CSRP2 – Cysteine and glycine-rich protein 2 in Felis catus

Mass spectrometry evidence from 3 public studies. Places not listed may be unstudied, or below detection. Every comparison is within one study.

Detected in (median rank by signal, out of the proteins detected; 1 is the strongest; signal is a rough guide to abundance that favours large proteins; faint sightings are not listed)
• skeletal muscle; no. 160 of 2100 (1 study)
• renal cortex; no. 670 of 2600 (1 study)
• renal medulla; no. 710 of 2400 (1 study)
• oocytes; no. 1800 of 3200 (1 study)